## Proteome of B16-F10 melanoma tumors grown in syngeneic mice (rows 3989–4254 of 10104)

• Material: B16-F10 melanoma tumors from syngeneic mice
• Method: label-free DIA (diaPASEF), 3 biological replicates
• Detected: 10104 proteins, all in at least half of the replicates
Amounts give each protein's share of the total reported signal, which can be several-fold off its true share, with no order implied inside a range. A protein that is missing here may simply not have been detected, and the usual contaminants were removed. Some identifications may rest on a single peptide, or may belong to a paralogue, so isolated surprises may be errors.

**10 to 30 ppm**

• Abhd5
• Abitram
• Actg2
• Actr10
• Adat1
• Aldh5a1
• Aldh7a1
• Ambp
• Anapc5
• Ankle2
• Antxr2
• Apaf1
• Apc2
• Aplf
• Aqp11
• Arfgap2
• Arfrp1
• Arhgap23
• Armt1
• Ate1
• Atp9a
• Avl9
• Bag1
• Bag3
• Bet1l
• Bri3
• Bub1b
• Camk1
• Cars2
• Ccdc90b
• Cd276
• Cdc123
• Cdc34
• Cenpc
• Cep170
• Cetn3
• Cfap61
• Champ1
• Chordc1
• Chst14
• Cirop
• Clasp1
• Clip2
• Clp1
• Cnpy3
• Cog5
• Cog7
• Col14a1
• Col3a1
• Commd5
• Cox16
• Crebbp
• Csnk1g2
• Ctsl
• Cybb
• Cyp3a13
• Cyp4f14
• Dctpp1
• Dcun1d1
• Ddah2
• Ddx10
• Degs1
• Dhtkd1
• Dhx33
• Dhx57
• Diablo
• Dync2i1
• Dysf
• Echdc2
• Eif2ak2
• Eif2b2
• Eif2b4
• Elovl5
• Elp4
• Enah
• Eps15
• Erc1
• Exoc3
• Extl3
• Fah
• Fahd2a
• Fancd2
• Fbxw8
• Fcer1g
• Fhip2a
• Flvcr1
• Fndc3b
• Frmd8
• Fto
• Gca
• Gcsh
• Gnb3
• Gnpnat1
• Gpam
• Gsk3a
• Gtf3c2
• Gxylt1
• Gxylt2
• H1-2
• Habp2
• Hectd3
• Hfe
• Huwe1
• Iba57
• Igf1r
• Ints3
• Ints7
• Ipo8
• Itm2b
• Jmjd8
• Josd2
• Kat7
• Kctd10
• Larp4b
• Leo1
• Lias
• Lin7a
• Lrmda
• Lsg1
• Lyn
• Lzic
• Mafg
• Map1b
• Map3k20
• Mapk10
• Mcm3ap
• Mcmbp
• Mcur1
• Me1
• Memo1
• Micos13
• Miga2
• Mindy1
• Mmtag2
• Mrm1
• Mrs2
• Mt1
• Myo9a
• Naa35
• Neto1
• Nfic
• Nmd3
• Nmi
• Nol7
• Nosip
• Nudt9
• Ogfr
• Ogn
• Orc3
• Osbpl9
• Osgep
• Osgepl1
• Otulin
• Oxsm
• Paxbp1
• Pde12
• Pet100
• Pex10
• Pgap2
• Pih1d1
• Pkn1
• Pkn2
• Pla2g15
• Plch1
• Plekho2
• Plpp1
• Polb
• Pole3
• Polr2l
• Ppcs
• Ppp4r2
• Ppp6r1
• Prg2
• Prkar2b
• Prkdc
• Prps2
• Psmf1
• Q8WUR0, Protein C19orf12 homolog
• Rab29
• Rab4a
• Rab9b
• Rabggta
• Rabl6
• Raf1
• Rbm15b
• Rbm42
• Rcc1l
• Reep3
• Ripk1
• Rmnd1
• Rnf123
• Rnf13
• Rnf40
• Rpl37
• Rps19bp1
• Rptor
• Rsad2
• Rsrp1
• Rufy2
• Rufy3
• Sbf1
• Scaf4
• Scd1
• Sdad1
• Sft2d3
• Sh2d3c
• Sidt2
• Sik3
• Slc20a2
• Slc25a19
• Slc35b4
• Smg5
• Smim12
• Smyd2
• Snap47
• Spart
• Specc1
• Spns1
• Sspn
• St3gal1
• Stn1
• Stx17
• Stxbp1
• Suco
• Sytl2
• Tbc1d4
• Tefm
• Thyn1
• Tmc8
• Tmem144
• Tmem18
• Tmem223
• Tmprss13
• Tmsb10
• Tns1
• Tomm40l
• Top1mt
• Trio
• Trps1
• Tspan13
• Tspan14
• Twf2
• Txndc11
• Uba5
• Ube2t
• Ubr1
• Ubr2
• Ubxn7
• Uck2
• Ugcg
• Unc93b1
• Uqcc1
• Uqcc3
• Utp11
• Vamp2
• Vamp5
• Vps26c
• Vps37c
• Wdr41
• Wdr81
• Wdr82
• Wdr90
• Xpot
• Yipf1
• Zc3h18
• Zdhhc5